== Protein abundance in human CHLA-10 Ewing sarcoma cells carrying an uninduced EWSR1-FLI1 shRNA [1-483 of 5320] ==

CHLA-10 is an EWSR1-FLI1-positive Ewing sarcoma cell line. These cells carry a doxycycline-inducible shRNA targeting the fusion transcription factor. This sample was cultured without doxycycline, so the fusion stays active.

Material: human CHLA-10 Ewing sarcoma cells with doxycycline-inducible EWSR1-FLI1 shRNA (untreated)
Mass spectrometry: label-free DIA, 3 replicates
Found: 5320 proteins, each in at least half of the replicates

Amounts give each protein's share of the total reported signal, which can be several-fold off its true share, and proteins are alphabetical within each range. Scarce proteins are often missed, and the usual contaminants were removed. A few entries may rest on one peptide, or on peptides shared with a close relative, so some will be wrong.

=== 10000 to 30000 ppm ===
Beta-actin-like protein 2 (ACTBL2) [Q562R1]
Elongation factor 2 (EEF2) [P13639]
Filamin-A (FLNA) [P21333]
Glyceraldehyde-3-phosphate dehydrogenase (GAPDH) [P04406]
Histone H4 (H4C1) [P62805]
60 kDa heat shock protein, mitochondrial (HSPD1) [P10809]

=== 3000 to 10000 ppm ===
ATP-binding cassette sub-family F member 1 (ABCF1) [Q8NE71]
ATP synthase F(1) complex subunit alpha, mitochondrial (ATP5F1A) [P25705]
ATP synthase F(1) complex subunit beta, mitochondrial (ATP5F1B) [P06576]
Calreticulin (CALR) [P27797]
Clathrin heavy chain 1 (CLTC) [Q00610]
ATP-dependent RNA helicase A (DHX9) [Q08211]
Dihydropyrimidinase-related protein 2 (DPYSL2) [Q16555]
Cytoplasmic dynein 1 heavy chain 1 (DYNC1H1) [Q14204]
Alpha-enolase (ENO1) [P06733]
Band 4.1-like protein 2 (EPB41L2) [O43491]
Fumarate hydratase, mitochondrial (FH) [P07954]
Fibronectin (FN1) [P02751]
Glutathione S-transferase P (GSTP1) [P09211]
Heterogeneous nuclear ribonucleoproteins A2/B1 (HNRNPA2B1) [P22626]
Heterogeneous nuclear ribonucleoprotein K (HNRNPK) [P61978]
Heterogeneous nuclear ribonucleoprotein M (HNRNPM) [P52272]
Heterogeneous nuclear ribonucleoprotein U (HNRNPU) [Q00839]
Heat shock protein HSP 90-alpha (HSP90AA1) [P07900]
Heat shock protein HSP 90-beta (HSP90AB1) [P08238]
Heat shock cognate 71 kDa protein (HSPA8) [P11142]
L-lactate dehydrogenase A chain (LDHA) [P00338]
Malate dehydrogenase, mitochondrial (MDH2) [P40926]
Moesin (MSN) [P26038]
Myosin-9 (MYH9) [P35579]
Non-POU domain-containing octamer-binding protein (NONO) [Q15233]
Nucleophosmin (NPM1) [P06748]
Phosphoglycerate kinase 1 (PGK1) [P00558]
Pyruvate kinase PKM (PKM) [P14618]
Peptidyl-prolyl cis-trans isomerase A (PPIA) [P62937]
DNA-dependent protein kinase catalytic subunit (PRKDC) [P78527]
Polypyrimidine tract-binding protein 1 (PTBP1) [P26599]
Transketolase (TKT) [P29401]
Triosephosphate isomerase (TPI1) [P60174]
Transcription intermediary factor 1-beta (TRIM28) [Q13263]
Tubulin beta chain (TUBB) [P07437]
Ubiquitin-like modifier-activating enzyme 1 (UBA1) [P22314]
Transitional endoplasmic reticulum ATPase (VCP) [P55072]
Vimentin (VIM) [P08670]

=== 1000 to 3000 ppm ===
Alpha-actinin-4 (ACTN4) [O43707]
Adenosylhomocysteinase (AHCY) [P23526]
Neuroblast differentiation-associated protein AHNAK (AHNAK) [Q09666]
4-trimethylaminobutyraldehyde dehydrogenase (ALDH9A1) [P49189]
Fructose-bisphosphate aldolase A (ALDOA) [P04075]
Bifunctional purine biosynthesis protein ATIC (ATIC) [P31939]
Multifunctional protein CAD (CAD) [P27708]
Cullin-associated NEDD8-dissociated protein 1 (CAND1) [Q86VP6]
Cell cycle and apoptosis regulator protein 2 (CCAR2) [Q8N163]
T-complex protein 1 subunit beta (CCT2) [P78371]
T-complex protein 1 subunit gamma (CCT3) [P49368]
T-complex protein 1 subunit delta (CCT4) [P50991]
T-complex protein 1 subunit epsilon (CCT5) [P48643]
T-complex protein 1 subunit eta (CCT7) [Q99832]
T-complex protein 1 subunit theta (CCT8) [P50990]
CD2 antigen cytoplasmic tail-binding protein 2 (CD2BP2) [O95400]
CD99 antigen (CD99) [P14209]
Ceramide transfer protein (CERT1) [Q9Y5P4]
Cofilin-1 (CFL1) [P23528]
Collagen alpha-1(I) chain (COL1A1) [P02452]
Collagen alpha-2(I) chain (COL1A2) [P08123]
Cellular retinoic acid-binding protein 1 (CRABP1) [P29762]
Citrate synthase, mitochondrial (CS) [O75390]
Cathepsin D (CTSD) [P07339]
Probable ATP-dependent RNA helicase DDX17 (DDX17) [Q92841]
Nucleolar RNA helicase 2 (DDX21) [Q9NR30]
Dynein axonemal heavy chain 8 (DNAH8) [Q96JB1]
Dynamin-2 (DNM2) [P50570]
Dihydropyrimidinase-related protein 3 (DPYSL3) [Q14195]
Dihydropyrimidinase-related protein 5 (DPYSL5) [Q9BPU6]
Elongation factor 1-gamma (EEF1G) [P26641]
Eukaryotic initiation factor 4A-I (EIF4A1) [P60842]
Bifunctional glutamate/proline--tRNA ligase (EPRS1) [P07814]
Exocyst complex component 1 (EXOC1) [Q9NV70]
Exosome complex component RRP40 (EXOSC3) [Q9NQT5]
Fatty acid synthase (FASN) [P49327]
Peptidyl-prolyl cis-trans isomerase FKBP4 (FKBP4) [Q02790]
Fascin (FSCN1) [Q16658]
Neutral alpha-glucosidase AB (GANAB) [Q14697]
Rab GDP dissociation inhibitor beta (GDI2) [P50395]
Golgin subfamily A member 2 (GOLGA2) [Q08379]
Glucose-6-phosphate isomerase (GPI) [P06744]
General transcription factor II-I (GTF2I) [P78347]
Histone H1.5 (H1-5) [P16401]
Tyrosine-protein kinase HCK (HCK) [P08631]
Heterogeneous nuclear ribonucleoproteins C1/C2 (HNRNPC) [P07910]
Heterogeneous nuclear ribonucleoprotein D0 (HNRNPD) [Q14103]
Heterogeneous nuclear ribonucleoprotein H (HNRNPH1) [P31943]
Heterogeneous nuclear ribonucleoprotein L (HNRNPL) [P14866]
Heterogeneous nuclear ribonucleoprotein R (HNRNPR) [O43390]
3-hydroxyacyl-CoA dehydrogenase type-2 (HSD17B10) [Q99714]
Endoplasmin (HSP90B1) [P14625]
Heat shock 70 kDa protein 4 (HSPA4) [P34932]
Heat shock 70 kDa protein 4L (HSPA4L) [O95757]
Endoplasmic reticulum chaperone BiP (HSPA5) [P11021]
Stress-70 protein, mitochondrial (HSPA9) [P38646]
E3 ubiquitin-protein ligase HUWE1 (HUWE1) [Q7Z6Z7]
Isoleucine--tRNA ligase, cytoplasmic (IARS1) [P41252]
Insulin-like growth factor 2 mRNA-binding protein 1 (IGF2BP1) [Q9NZI8]
Interleukin enhancer-binding factor 2 (ILF2) [Q12905]
Interleukin enhancer-binding factor 3 (ILF3) [Q12906]
Importin-5 (IPO5) [O00410]
Far upstream element-binding protein 2 (KHSRP) [Q92945]
Importin subunit beta-1 (KPNB1) [Q14974]
L-lactate dehydrogenase B chain (LDHB) [P07195]
Prelamin-A/C (LMNA) [P02545]
Lamin-B1 (LMNB1) [P20700]
Myristoylated alanine-rich C-kinase substrate (MARCKS) [P29966]
Matrin-3 (MATR3) [P43243]
Mediator of RNA polymerase II transcription subunit 14 (MED14) [O60244]
Methionine aminopeptidase 2 (METAP2) [P50579]
Multiple inositol polyphosphate phosphatase 1 (MINPP1) [Q9UNW1]
Nucleosome assembly protein 1-like 1 (NAP1L1) [P55209]
Nuclear autoantigenic sperm protein (NASP) [P49321]
Nucleolin (NCL) [P19338]
Poly [ADP-ribose] polymerase 1 (PARP1) [P09874]
Poly(rC)-binding protein 1 (PCBP1) [Q15365]
Poly(rC)-binding protein 2 (PCBP2) [Q15366]
Protein disulfide-isomerase A3 (PDIA3) [P30101]
Phosphatidylethanolamine-binding protein 1 (PEBP1) [P30086]
Profilin-1 (PFN1) [P07737]
6-phosphogluconate dehydrogenase, decarboxylating (PGD) [P52209]
D-3-phosphoglycerate dehydrogenase (PHGDH) [O43175]
Plectin (PLEC) [Q15149]
POTE ankyrin domain family member I (POTEI) [P0CG38]
Serine/threonine-protein phosphatase 2A 65 kDa regulatory subunit A alpha isoform (PPP2R1A) [P30153]
Peroxiredoxin-1 (PRDX1) [Q06830]
Peroxiredoxin-2 (PRDX2) [P32119]
Peroxiredoxin-6 (PRDX6) [P30041]
Glucosidase 2 subunit beta (PRKCSH) [P14314]
Pre-mRNA-processing-splicing factor 8 (PRPF8) [Q6P2Q9]
Glutamine--tRNA ligase (QARS1) [P47897]
Small ribosomal subunit protein RACK1 (RACK1) [P63244]
GTP-binding nuclear protein Ran (RAN) [P62826]
E3 ubiquitin-protein ligase RNF213 (RNF213) [Q63HN8]
Large ribosomal subunit protein uL14 (RPL23) [P62829]
Large ribosomal subunit protein uL3 (RPL3) [P39023]
Large ribosomal subunit protein uL4 (RPL4) [P36578]
Large ribosomal subunit protein eL6 (RPL6) [Q02878]
Large ribosomal subunit protein uL30 (RPL7) [P18124]
Large ribosomal subunit protein eL8 (RPL7A) [P62424]
Large ribosomal subunit protein uL6 (RPL9) [P32969]
Small ribosomal subunit protein uS5 (RPS2) [P15880]
Small ribosomal subunit protein uS3 (RPS3) [P23396]
Small ribosomal subunit protein eS1 (RPS3A) [P61247]
Small ribosomal subunit protein eS4, X isoform (RPS4X) [P62701]
Small ribosomal subunit protein eS8 (RPS8) [P62241]
Small ribosomal subunit protein uS2 (RPSA) [P08865]
Septin-10 (SEPTIN10) [Q9P0V9]
SERPINE1 mRNA-binding protein 1 (SERBP1) [Q8NC51]
Splicing factor, proline- and glutamine-rich (SFPQ) [P23246]
Amino acid transporter heavy chain SLC3A2 (SLC3A2) [P08195]
Structural maintenance of chromosomes protein 3 (SMC3) [Q9UQE7]
Staphylococcal nuclease domain-containing protein 1 (SND1) [Q7KZF4]
U5 small nuclear ribonucleoprotein 200 kDa helicase (SNRNP200) [O75643]
Signal recognition particle subunit SRP68 (SRP68) [Q9UHB9]
Serine/arginine-rich splicing factor 1 (SRSF1) [Q07955]
Lupus La protein (SSB) [P05455]
FACT complex subunit SPT16 (SUPT16H) [Q9Y5B9]
Heterogeneous nuclear ribonucleoprotein Q (SYNCRIP) [O60506]
Transgelin-2 (TAGLN2) [P37802]
T-complex protein 1 subunit alpha (TCP1) [P17987]
Talin-1 (TLN1) [Q9Y490]
Heat shock protein 75 kDa, mitochondrial (TRAP1) [Q12931]
Tubulin beta-1 chain (TUBB1) [Q9H4B7]
Tubulin beta-3 chain (TUBB3) [Q13509]
Elongation factor Tu, mitochondrial (TUFM) [P49411]
Splicing factor U2AF 65 kDa subunit (U2AF2) [P26368]
Ubiquitin-conjugating enzyme E2 L3 (UBE2L3) [P68036]
Non-selective voltage-gated ion channel VDAC1 (VDAC1) [P21796]
Non-selective voltage-gated ion channel VDAC2 (VDAC2) [P45880]
X-ray repair cross-complementing protein 5 (XRCC5) [P13010]
X-ray repair cross-complementing protein 6 (XRCC6) [P12956]
Y-box-binding protein 1 (YBX1) [P67809]
14-3-3 protein epsilon (YWHAE) [P62258]
14-3-3 protein gamma (YWHAG) [P61981]
14-3-3 protein theta (YWHAQ) [P27348]
14-3-3 protein zeta/delta (YWHAZ) [P63104]

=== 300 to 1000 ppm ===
Alanine--tRNA ligase, cytoplasmic (AARS1) [P49588]
ATP-binding cassette sub-family D member 1 (ABCD1) [P33897]
ATP-citrate synthase (ACLY) [P53396]
Aconitate hydratase, mitochondrial (ACO2) [Q99798]
Cytosolic acyl coenzyme A thioester hydrolase (ACOT7) [O00154]
Actin-related protein 2 (ACTR2) [P61160]
Actin-related protein 3 (ACTR3) [P61158]
Double-stranded RNA-specific adenosine deaminase (ADAR) [P55265]
Alcohol dehydrogenase class-3 (ADH5) [P11766]
Apoptosis-inducing factor 1, mitochondrial (AIFM1) [O95831]
Adenylate kinase 2, mitochondrial (AK2) [P54819]
Alpha-aminoadipic semialdehyde dehydrogenase (ALDH7A1) [P49419]
THO complex subunit 4 (ALYREF) [Q86V81]
Acidic leucine-rich nuclear phosphoprotein 32 family member B (ANP32B) [Q92688]
Acidic leucine-rich nuclear phosphoprotein 32 family member E (ANP32E) [Q9BTT0]
Annexin A2 (ANXA2) [P07355]
Annexin A5 (ANXA5) [P08758]
Annexin A6 (ANXA6) [P08133]
AP-2 complex subunit alpha-1 (AP2A1) [O95782]
DNA repair nuclease/redox regulator APEX1 (APEX1) [P27695]
Rho GDP-dissociation inhibitor 1 (ARHGDIA) [P52565]
Sarcoplasmic/endoplasmic reticulum calcium ATPase 2 (ATP2A2) [P16615]
Brain acid soluble protein 1 (BASP1) [P80723]
Basigin (BSG) [P35613]
Transcription factor BTF3 homolog 4 (BTF3L4) [Q96K17]
Complement component 1 Q subcomponent-binding protein, mitochondrial (C1QBP) [Q07021]
Calbindin (CALB1) [P05937]
Calmodulin (CALM1) [P62158]
Calumenin (CALU) [O43852]
Calnexin (CANX) [P27824]
Adenylyl cyclase-associated protein 1 (CAP1) [Q01518]
Calpain-2 catalytic subunit (CAPN2) [P17655]
F-actin-capping protein subunit alpha-1 (CAPZA1) [P52907]
F-actin-capping protein subunit beta (CAPZB) [P47756]
T-complex protein 1 subunit zeta (CCT6A) [P40227]
Chromodomain-helicase-DNA-binding protein 6 (CHD6) [Q8TD26]
Chordin (CHRD) [Q9H2X0]
Creatine kinase B-type (CKB) [P12277]
Chloride intracellular channel protein 1 (CLIC1) [O00299]
Chloride intracellular channel protein 4 (CLIC4) [Q9Y696]
CAP-Gly domain-containing linker protein 2 (CLIP2) [Q9UDT6]
Coatomer subunit alpha (COPA) [P53621]
Coatomer subunit beta (COPB1) [P53618]
Coatomer subunit beta' (COPB2) [P35606]
Cysteine-rich protein 2 (CRIP2) [P52943]
Cold shock domain-containing protein E1 (CSDE1) [O75534]
Exportin-2 (CSE1L) [P55060]
CTP synthase 1 (CTPS1) [P17812]
Aspartate--tRNA ligase, cytoplasmic (DARS1) [P14868]
Drebrin (DBN1) [Q16643]
DNA damage-binding protein 1 (DDB1) [Q16531]
ATP-dependent RNA helicase DDX1 (DDX1) [Q92499]
Spliceosome RNA helicase DDX39B (DDX39B) [Q13838]
Probable ATP-dependent RNA helicase DDX5 (DDX5) [P17844]
Probable ATP-dependent RNA helicase DDX6 (DDX6) [P26196]
2,4-dienoyl-CoA reductase [(3E)-enoyl-CoA-producing], mitochondrial (DECR1) [Q16698]
Diacylglycerol O-acyltransferase 1 (DGAT1) [O75907]
ATP-dependent RNA helicase DHX15 (DHX15) [O43143]
DnaJ homolog subfamily B member 1 (DNAJB1) [P25685]
Dynamin-1-like protein (DNM1L) [O00429]
Elongation factor 1-alpha 1 (EEF1A1) [P68104]
Elongation factor 1-alpha 2 (EEF1A2) [Q05639]
Elongation factor 1-beta (EEF1B2) [P24534]
Elongation factor 1-delta (EEF1D) [P29692]
116 kDa U5 small nuclear ribonucleoprotein component (EFTUD2) [Q15029]
Eukaryotic translation initiation factor 2 subunit 1 (EIF2S1) [P05198]
Eukaryotic translation initiation factor 3 subunit A (EIF3A) [Q14152]
Eukaryotic translation initiation factor 3 subunit B (EIF3B) [P55884]
Eukaryotic initiation factor 4A-III (EIF4A3) [P38919]
Eukaryotic translation initiation factor 4 gamma 1 (EIF4G1) [Q04637]
Eukaryotic translation initiation factor 4H (EIF4H) [Q15056]
Eukaryotic translation initiation factor 5A-1 (EIF5A) [P63241]
ELAV-like protein 1 (ELAVL1) [Q15717]
Elongator complex protein 3 (ELP3) [Q9H9T3]
Gamma-enolase (ENO2) [P09104]
S-formylglutathione hydrolase (ESD) [P10768]
Extended synaptotagmin-1 (ESYT1) [Q9BSJ8]
Ezrin (EZR) [P15311]
Phenylalanine--tRNA ligase beta subunit (FARSB) [Q9NSD9]
rRNA 2'-O-methyltransferase fibrillarin (FBL) [P22087]
Filamin-B (FLNB) [O75369]
Far upstream element-binding protein 1 (FUBP1) [Q96AE4]
RNA-binding protein FUS (FUS) [P35637]
Glycine--tRNA ligase (GARS1) [P41250]
Trifunctional purine biosynthetic protein adenosine-3 (GART) [P22102]
Stalled ribosome sensor GCN1 (GCN1) [Q92616]
Rab GDP dissociation inhibitor alpha (GDI1) [P31150]
Elongation factor G, mitochondrial (GFM1) [Q96RP9]
Golgi apparatus protein 1 (GLG1) [Q92896]
Lactoylglutathione lyase (GLO1) [Q04760]
GMP synthase [glutamine-hydrolyzing] (GMPS) [P49915]
Guanine nucleotide-binding protein G(I)/G(S)/G(T) subunit beta-1 (GNB1) [P62873]
Aspartate aminotransferase, mitochondrial (GOT2) [P00505]
Glutathione reductase, mitochondrial (GSR) [P00390]
Glutathione S-transferase Mu 3 (GSTM3) [P21266]
General transcription factor 3C polypeptide 4 (GTF3C4) [Q9UKN8]
Histone H3.3 (H3-3A) [P84243]
Trifunctional enzyme subunit alpha, mitochondrial (HADHA) [P40939]
Hepatoma-derived growth factor (HDGF) [P51858]
High mobility group protein B1 (HMGB1) [P09429]
High mobility group protein B2 (HMGB2) [P26583]
High mobility group protein B3 (HMGB3) [O15347]
Heterogeneous nuclear ribonucleoprotein A0 (HNRNPA0) [Q13151]
Heterogeneous nuclear ribonucleoprotein A1 (HNRNPA1) [P09651]
Heterogeneous nuclear ribonucleoprotein A3 (HNRNPA3) [P51991]
Heterogeneous nuclear ribonucleoprotein D-like (HNRNPDL) [O14979]
Heterogeneous nuclear ribonucleoprotein F (HNRNPF) [P52597]
Heterogeneous nuclear ribonucleoprotein H2 (HNRNPH2) [P55795]
Heterogeneous nuclear ribonucleoprotein H3 (HNRNPH3) [P31942]
Heterogeneous nuclear ribonucleoprotein U-like protein 1 (HNRNPUL1) [Q9BUJ2]
Heterogeneous nuclear ribonucleoprotein U-like protein 2 (HNRNPUL2) [Q1KMD3]
Putative heat shock protein HSP 90-beta 2 (HSP90AB2P) [Q58FF8]
Putative heat shock protein HSP 90-beta 4 (HSP90AB4P) [Q58FF6]
Heat shock protein beta-1 (HSPB1) [P04792]
Heat shock protein 105 kDa (HSPH1) [Q92598]
Isoleucine--tRNA ligase, mitochondrial (IARS2) [Q9NSE4]
Isocitrate dehydrogenase [NADP] cytoplasmic (IDH1) [O75874]
Isocitrate dehydrogenase [NADP], mitochondrial (IDH2) [P48735]
Gamma-interferon-inducible protein 16 (IFI16) [Q16666]
Cation-independent mannose-6-phosphate receptor (IGF2R) [P11717]
MICOS complex subunit MIC60 (IMMT) [Q16891]
Importin-7 (IPO7) [O95373]
Ras GTPase-activating-like protein IQGAP1 (IQGAP1) [P46940]
Inositol-3-phosphate synthase 1 (ISYNA1) [Q9NPH2]
Integrin alpha-6 (ITGA6) [P23229]
KAT8 regulatory NSL complex subunit 1 (KANSL1) [Q7Z3B3]
Lysine--tRNA ligase (KARS1) [Q15046]
KH domain-containing, RNA-binding, signal transduction-associated protein 1 (KHDRBS1) [Q07666]
Leucine--tRNA ligase, cytoplasmic (LARS1) [Q9P2J5]
Lysosomal cobalamin transport escort protein LMBD1 (LMBRD1) [Q9NUN5]
Lamin-B2 (LMNB2) [Q03252]
Lon protease homolog, mitochondrial (LONP1) [P36776]
Leucine-rich PPR motif-containing protein, mitochondrial (LRPPRC) [P42704]
Leucine-rich repeat-containing protein 47 (LRRC47) [Q8N1G4]
Leucine-rich repeat flightless-interacting protein 2 (LRRFIP2) [Q9Y608]
Leukotriene A-4 hydrolase (LTA4H) [P09960]
Core histone macro-H2A.2 (MACROH2A2) [Q9P0M6]
Melanoma-associated antigen E1 (MAGEE1) [Q9HCI5]
Microtubule-associated protein 4 (MAP4) [P27816]
Microtubule-associated protein RP/EB family member 1 (MAPRE1) [Q15691]
MARCKS-related protein (MARCKSL1) [P49006]
Methionine--tRNA ligase, cytoplasmic (MARS1) [P56192]
S-adenosylmethionine synthase isoform type-2 (MAT2A) [P31153]
DNA replication licensing factor MCM2 (MCM2) [P49736]
DNA replication licensing factor MCM3 (MCM3) [P25205]
DNA replication licensing factor MCM4 (MCM4) [P33991]
DNA replication licensing factor MCM5 (MCM5) [P33992]
DNA replication licensing factor MCM6 (MCM6) [Q14566]
DNA replication licensing factor MCM7 (MCM7) [P33993]
Malate dehydrogenase, cytoplasmic (MDH1) [P40925]
Macrophage migration inhibitory factor (MIF) [P14174]
Large ribosomal subunit protein uL16m (MRPL16) [Q9NX20]
C-1-tetrahydrofolate synthase, cytoplasmic (MTHFD1) [P11586]
Myosin-10 (MYH10) [P35580]
Asparagine--tRNA ligase, cytoplasmic (NARS1) [O43776]
NADH dehydrogenase [ubiquinone] iron-sulfur protein 2, mitochondrial (NDUFS2) [O75306]
Nestin (NES) [P48681]
Nucleolar protein 56 (NOP56) [O00567]
Nucleolar protein 58 (NOP58) [Q9Y2X3]
Nardilysin (NRDC) [O43847]
Nuclear mitotic apparatus protein 1 (NUMA1) [Q14980]
Nuclear RNA export factor 1 (NXF1) [Q9UBU9]
Obg-like ATPase 1 (OLA1) [Q9NTK5]
Protein disulfide-isomerase (P4HB) [P07237]
Proliferation-associated protein 2G4 (PA2G4) [Q9UQ80]
Polyadenylate-binding protein 1 (PABPC1) [P11940]
Platelet-activating factor acetylhydrolase IB subunit alpha1 (PAFAH1B3) [Q15102]
Bifunctional phosphoribosylaminoimidazole carboxylase/phosphoribosylaminoimidazole succinocarboxamide synthetase (PAICS) [P22234]
Parkinson disease protein 7 (PARK7) [Q99497]
Proliferating cell nuclear antigen (PCNA) [P12004]
Programmed cell death 6-interacting protein (PDCD6IP) [Q8WUM4]
Protein disulfide-isomerase A4 (PDIA4) [P13667]
Protein disulfide-isomerase A6 (PDIA6) [Q15084]
PDZ and LIM domain protein 5 (PDLIM5) [Q96HC4]
ATP-dependent 6-phosphofructokinase, platelet type (PFKP) [Q01813]
Phosphoglycerate mutase 1 (PGAM1) [P18669]
6-phosphogluconolactonase (PGLS) [O95336]
Prohibitin 1 (PHB1) [P35232]
Prohibitin-2 (PHB2) [Q99623]
1-phosphatidylinositol 4,5-bisphosphate phosphodiesterase beta-4 (PLCB4) [Q15147]
Inorganic pyrophosphatase (PPA1) [Q15181]
Thioredoxin-dependent peroxide reductase, mitochondrial (PRDX3) [P30048]
Pre-mRNA-processing factor 19 (PRPF19) [Q9UMS4]
Phosphoserine aminotransferase (PSAT1) [Q9Y617]
Proteasome subunit alpha type-1 (PSMA1) [P25786]
Proteasome subunit alpha type-2 (PSMA2) [P25787]
Proteasome subunit alpha type-6 (PSMA6) [P60900]
Proteasome subunit beta type-1 (PSMB1) [P20618]
26S proteasome regulatory subunit 7 (PSMC2) [P35998]
26S proteasome regulatory subunit 6A (PSMC3) [P17980]
26S proteasome regulatory subunit 6B (PSMC4) [P43686]
26S proteasome regulatory subunit 10B (PSMC6) [P62333]
26S proteasome non-ATPase regulatory subunit 1 (PSMD1) [Q99460]
26S proteasome non-ATPase regulatory subunit 2 (PSMD2) [Q13200]
26S proteasome non-ATPase regulatory subunit 3 (PSMD3) [O43242]
Prostaglandin E synthase 3 (PTGES3) [Q15185]
Prothymosin alpha (PTMA) [P06454]
Poly(U)-binding-splicing factor PUF60 (PUF60) [Q9UHX1]
Ran-specific GTPase-activating protein (RANBP1) [P43487]
Arginine--tRNA ligase, cytoplasmic (RARS1) [P54136]
Histone-binding protein RBBP4 (RBBP4) [Q09028]
Probable RNA-binding protein 46 (RBM46) [Q8TBY0]
Protein RCC2 (RCC2) [Q9P258]
mRNA-capping enzyme (RNGTT) [O60942]
Ribonuclease inhibitor (RNH1) [P13489]
Replication protein A 70 kDa DNA-binding subunit (RPA1) [P27694]
Large ribosomal subunit protein uL16 (RPL10) [P27635]
Large ribosomal subunit protein uL1 (RPL10A) [P62906]
Large ribosomal subunit protein uL5 (RPL11) [P62913]
Large ribosomal subunit protein uL11 (RPL12) [P30050]
Large ribosomal subunit protein eL13 (RPL13) [P26373]
Large ribosomal subunit protein eL14 (RPL14) [P50914]
Large ribosomal subunit protein eL15 (RPL15) [P61313]
Large ribosomal subunit protein uL22 (RPL17) [P18621]
Large ribosomal subunit protein eL18 (RPL18) [Q07020]
Large ribosomal subunit protein eL20 (RPL18A) [Q02543]
Large ribosomal subunit protein eL19 (RPL19) [P84098]
Large ribosomal subunit protein eL22 (RPL22) [P35268]
Large ribosomal subunit protein uL23 (RPL23A) [P62750]
Large ribosomal subunit protein eL27 (RPL27) [P61353]
Large ribosomal subunit protein uL15 (RPL27A) [P46776]
Large ribosomal subunit protein eL30 (RPL30) [P62888]
Large ribosomal subunit protein uL18 (RPL5) [P46777]
Large ribosomal subunit protein uL2 (RPL8) [P62917]
Large ribosomal subunit protein P1 (RPLP1) [P05386]
Dolichyl-diphosphooligosaccharide--protein glycosyltransferase subunit 1 (RPN1) [P04843]
Dolichyl-diphosphooligosaccharide--protein glycosyltransferase subunit 2 (RPN2) [P04844]
Small ribosomal subunit protein uS17 (RPS11) [P62280]
Small ribosomal subunit protein uS15 (RPS13) [P62277]
Small ribosomal subunit protein uS11 (RPS14) [P62263]
Small ribosomal subunit protein uS19 (RPS15) [P62841]
Small ribosomal subunit protein uS8 (RPS15A) [P62244]
Small ribosomal subunit protein uS9 (RPS16) [P62249]
Small ribosomal subunit protein eS17 (RPS17) [P08708]
Small ribosomal subunit protein uS13 (RPS18) [P62269]
Small ribosomal subunit protein eS19 (RPS19) [P39019]
Small ribosomal subunit protein uS12 (RPS23) [P62266]
Small ribosomal subunit protein eS25 (RPS25) [P62851]
Small ribosomal subunit protein uS7 (RPS5) [P46782]
Small ribosomal subunit protein eS6 (RPS6) [P62753]
Small ribosomal subunit protein eS7 (RPS7) [P62081]
Small ribosomal subunit protein uS4 (RPS9) [P46781]
Ribosome-binding protein 1 (RRBP1) [Q9P2E9]
Lysine-specific demethylase RSBN1L (RSBN1L) [Q6PCB5]
Reticulon-4 (RTN4) [Q9NQC3]
RuvB-like 1 (RUVBL1) [Q9Y265]
RuvB-like 2 (RUVBL2) [Q9Y230]
SUMO-activating enzyme subunit 1 (SAE1) [Q9UBE0]
Saccharopine dehydrogenase-like oxidoreductase (SCCPDH) [Q8NBX0]
Protein scribble homolog (SCRIB) [Q14160]
Septin-2 (SEPTIN2) [Q15019]
Septin-7 (SEPTIN7) [Q16181]
Protein SET (SET) [Q01105]
Splicing factor 3B subunit 1 (SF3B1) [O75533]
Splicing factor 3B subunit 2 (SF3B2) [Q13435]
Splicing factor 3B subunit 3 (SF3B3) [Q15393]
SAGA-associated factor 29 (SGF29) [Q96ES7]
Serine hydroxymethyltransferase, mitochondrial (SHMT2) [P34897]
Solute carrier family 12 member 2 (SLC12A2) [P55011]
Solute carrier family 25 member 3 (SLC25A3) [Q00325]
Large neutral amino acids transporter small subunit 1 (SLC7A5) [Q01650]
Structural maintenance of chromosomes protein 1A (SMC1A) [Q14683]
Small nuclear ribonucleoprotein Sm D2 (SNRPD2) [P62316]
Small nuclear ribonucleoprotein Sm D3 (SNRPD3) [P62318]
Sorbitol dehydrogenase (SORD) [Q00796]
Spectrin alpha chain, non-erythrocytic 1 (SPTAN1) [Q13813]
Spectrin beta chain, non-erythrocytic 1 (SPTBN1) [Q01082]
Spermidine synthase (SRM) [P19623]
Serine/arginine repetitive matrix protein 2 (SRRM2) [Q9UQ35]
Serrate RNA effector molecule homolog (SRRT) [Q9BXP5]
FACT complex subunit SSRP1 (SSRP1) [Q08945]
Stress-induced-phosphoprotein 1 (STIP1) [P31948]
Stomatin-like protein 2, mitochondrial (STOML2) [Q9UJZ1]
Serine-threonine kinase receptor-associated protein (STRAP) [Q9Y3F4]
Nesprin-2 (SYNE2) [Q8WXH0]
TAR DNA-binding protein 43 (TARDBP) [Q13148]
Transducin beta-like protein 3 (TBL3) [Q12788]
Thyroid hormone receptor-associated protein 3 (THRAP3) [Q9Y2W1]
Transportin-1 (TNPO1) [Q92973]
Tropomyosin alpha-3 chain (TPM3) [P06753]
Nucleoprotein TPR (TPR) [P12270]
E3 ubiquitin-protein ligase TRIM4 (TRIM4) [Q9C037]
Tubulin alpha-1C chain (TUBA1C) [Q9BQE3]
Tubulin alpha-8 chain (TUBA8) [Q9NY65]
Tubulin beta-2A chain (TUBB2A) [Q13885]
Tubulin beta-6 chain (TUBB6) [Q9BUF5]
Tubulin beta-8 chain (TUBB8) [Q3ZCM7]
SUMO-activating enzyme subunit 2 (UBA2) [Q9UBT2]
E3 ubiquitin-protein ligase UBR4 (UBR4) [Q5T4S7]
Cytochrome b-c1 complex subunit 1, mitochondrial (UQCRC1) [P31930]
Cytochrome b-c1 complex subunit 2, mitochondrial (UQCRC2) [P22695]
Nucleolar pre-ribosomal-associated protein 1 (URB1) [O60287]
Ubiquitin carboxyl-terminal hydrolase 5 (USP5) [P45974]
Valine--tRNA ligase (VARS1) [P26640]
Non-selective voltage-gated ion channel VDAC3 (VDAC3) [Q9Y277]
Intermembrane lipid transfer protein VPS13A (VPS13A) [Q96RL7]
WD repeat-containing protein 1 (WDR1) [O75083]
Exportin-1 (XPO1) [O14980]
Tyrosine--tRNA ligase, cytoplasmic (YARS1) [P54577]
14-3-3 protein beta/alpha (YWHAB) [P31946]
14-3-3 protein eta (YWHAH) [Q04917]

Filamin-A ranks almost as high as GAPDH, and moesin, band 4.1-like protein 2 and myosin-9 are also prominent. Together these point to a well-developed actin cortex.